# BioID proximity proteome of the m6A/m6Am demethylase FTO in human HEK293 T-REx Flp-In cells, compared with nuclear-targeted BirA*

FTO is an iron- and 2-oxoglutarate-dependent dioxygenase that removes methyl groups from N6-methyladenosine (m6A) and cap-adjacent N6,2'-O-dimethyladenosine (m6Am) in RNA. Human HEK293 T-REx Flp-In cells carrying a doxycycline-inducible BirA*-FTO fusion were induced and given biotin for 24 h. The promiscuous biotin ligase tags proteins within roughly 10 nm of the bait, and those proteins were captured on streptavidin beads. The comparison is with cells expressing BirA* fused to a nuclear localisation signal, which labels nucleoplasmic proteins nonspecifically.

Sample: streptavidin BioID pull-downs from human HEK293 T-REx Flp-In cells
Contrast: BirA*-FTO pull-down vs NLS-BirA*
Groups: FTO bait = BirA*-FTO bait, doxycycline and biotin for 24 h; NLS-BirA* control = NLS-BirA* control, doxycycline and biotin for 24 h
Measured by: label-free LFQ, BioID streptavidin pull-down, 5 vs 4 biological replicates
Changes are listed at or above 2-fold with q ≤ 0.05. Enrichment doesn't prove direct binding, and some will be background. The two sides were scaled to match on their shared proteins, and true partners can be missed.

Of 1231 proteins tested, 79 were enriched.

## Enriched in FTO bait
FTO – Alpha-ketoglutarate-dependent dioxygenase FTO [Q9C0B1]; 310000×
TXNL1 – Thioredoxin-like protein 1 [O43396]; 14×
CENPH – Centromere protein H [Q9H3R5]; 13×
PWP2 – Periodic tryptophan protein 2 homolog [Q15269]; 9.7×
DUS2 – tRNA-dihydrouridine(20) synthase [NAD(P)+]-like [Q9NX74]; 7.2×
RADX – RPA-related protein RADX [Q6NSI4]; 6.6×
TDP2 – Tyrosyl-DNA phosphodiesterase 2 [O95551]; 4.6×
FANCI – Fanconi anemia group I protein [Q9NVI1]; 3.9×
GTF3C4 – General transcription factor 3C polypeptide 4 [Q9UKN8]; 3.8×
TSNAX – Translin-associated protein X [Q99598]; 3.6×
RPL37A – Large ribosomal subunit protein eL43 [P61513]; 3.5×
WRNIP1 – ATPase WRNIP1 [Q96S55]; 3.3×
METTL3 – N(6)-adenosine-methyltransferase catalytic subunit METTL3 [Q86U44]; 3.3×
DHX37 – Probable ATP-dependent RNA helicase DHX37 [Q8IY37]; 3.2×
SMARCE1 – SWI/SNF-related matrix-associated actin-dependent regulator of chromatin subfamily E member 1 [Q969G3]; 3.1×
KPNA3 – Importin subunit alpha-4 [O00505]; 2.9×
ARK2N – Protein ARK2N [Q96B23]; 2.9×
TPR – Nucleoprotein TPR [P12270]; 2.8×
YJU2 – Splicing factor YJU2 [Q9BW85]; 2.8×
LIN9 – Protein lin-9 homolog [Q5TKA1]; 2.7×
SALL2 – Sal-like protein 2 [Q9Y467]; 2.7×
CCAR2 – Cell cycle and apoptosis regulator protein 2 [Q8N163]; 2.6×
PRIM2 – DNA primase large subunit [P49643]; 2.6×
TIMELESS – Protein timeless homolog [Q9UNS1]; 2.6×
WDHD1 – WD repeat and HMG-box DNA-binding protein 1 [O75717]; 2.6×
SBNO1 – Protein strawberry notch homolog 1 [A3KN83]; 2.6×
PRR14L – Protein PRR14L [Q5THK1]; 2.6×
BRIP1 – Fanconi anemia group J protein [Q9BX63]; 2.5×
MLH1 – DNA mismatch repair protein Mlh1 [P40692]; 2.5×
KNL1 – Outer kinetochore KNL1 complex subunit KNL1 [Q8NG31]; 2.5×
KMT2D – Histone-lysine N-methyltransferase 2D [O14686]; 2.5×
SNRPE – Small nuclear ribonucleoprotein E [P62304]; 2.4×
POLA1 – DNA polymerase alpha catalytic subunit [P09884]; 2.4×
ZSCAN18 – Zinc finger and SCAN domain-containing protein 18 [Q8TBC5]; 2.4×
ACACA – Acetyl-CoA carboxylase 1 [Q13085]; 2.4×
CENPF – Centromere protein F [P49454]; 2.4×
SLBP – Histone RNA hairpin-binding protein [Q14493]; 2.3×
RNF113A – E3 ubiquitin-protein ligase RNF113A [O15541]; 2.3×
MED27 – Mediator of RNA polymerase II transcription subunit 27 [Q6P2C8]; 2.3×
PPP4R3A – Serine/threonine-protein phosphatase 4 regulatory subunit 3A [Q6IN85]; 2.2×
EP400 – E1A-binding protein p400 [Q96L91]; 2.2×
ZNF451 – E3 SUMO-protein ligase ZNF451 [Q9Y4E5]; 2.2×
CRNKL1 – Crooked neck-like protein 1 [Q9BZJ0]; 2.2×
BDP1 – Transcription factor TFIIIB component B'' homolog [A6H8Y1]; 2.2×
IRF2BP2 – Interferon regulatory factor 2-binding protein 2 [Q7Z5L9]; 2.2×
TRMT1 – tRNA (guanine(26)-N(2))-dimethyltransferase [Q9NXH9]; 2.2×
NCOA2 – Nuclear receptor coactivator 2 [Q15596]; 2.1×
NPAT – Protein NPAT [Q14207]; 2.1×
RECQL5 – ATP-dependent DNA helicase Q5 [O94762]; 2.1×
KIAA1143 – Uncharacterized protein KIAA1143 [Q96AT1]; 2.1×
YEATS2 – YEATS domain-containing protein 2 [Q9ULM3]; 2.1×
PMS1 – PMS1 protein homolog 1 [P54277]; 2.1×
GSE1 – Genetic suppressor element 1 [Q14687]; 2.1×
MAX – Protein max [P61244]; 2.1×
NCOR1 – Nuclear receptor corepressor 1 [O75376]; 2.1×
ARID1B – AT-rich interactive domain-containing protein 1B [Q8NFD5]; 2×
MTA1 – Metastasis-associated protein MTA1 [Q13330]; 2×
XRCC4 – DNA repair protein XRCC4 [Q13426]; 2×
CSTF2 – Cleavage stimulation factor subunit 2 [P33240]; 2×
PRC1 – Protein regulator of cytokinesis 1 [O43663]; 2×
ARID1A – AT-rich interactive domain-containing protein 1A [O14497]; 2×
TCF3 – Transcription factor E2-alpha [P15923]; 2×
TBCEL – Tubulin-specific chaperone cofactor E-like protein [Q5QJ74]; 2×
TP53BP1 – TP53-binding protein 1 [Q12888]; 2×
NCOR2 – Nuclear receptor corepressor 2 [Q9Y618]; 2×
PABPN1 – Polyadenylate-binding protein 2 [Q86U42]; 2×
GABPA – GA-binding protein alpha chain [Q06546]; 2×

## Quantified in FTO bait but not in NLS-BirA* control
ZNF594 – Zinc finger protein 594 [Q96JF6]; 5/5 replicates
ZFHX4 – Zinc finger homeobox protein 4 [Q86UP3]; 4/5 replicates
METTL14 – N(6)-adenosine-methyltransferase non-catalytic subunit METTL14 [Q9HCE5]; 4/5 replicates
MAML1 – Mastermind-like protein 1 [Q92585]; 5/5 replicates
SLFN11 – Schlafen family member 11 [Q7Z7L1]; 5/5 replicates
ZNF180 – Zinc finger protein 180 [Q9UJW8]; 5/5 replicates
LIN37 – Protein lin-37 homolog [Q96GY3]; 4/5 replicates
FAAP20 – Fanconi anemia core complex-associated protein 20 [Q6NZ36]; 5/5 replicates
SRSF4 – Serine/arginine-rich splicing factor 4 [Q08170]; 4/5 replicates
COPRS – Coordinator of PRMT5 and differentiation stimulator [Q9NQ92]; 4/5 replicates
STIP1 – Stress-induced-phosphoprotein 1 [P31948]; 5/5 replicates
EIF2B2 – Translation initiation factor eIF2B subunit beta [P49770]; 4/5 replicates

Many of the enriched proteins work in DNA replication and repair, including FANCI, BRIP1, FAAP20, MLH1, PMS1, WRNIP1, TIMELESS, WDHD1, PRIM2 and RADX. The m6A writer subunits METTL3 and METTL14 are also enriched. BioID reports proximity within living cells and does not show direct binding.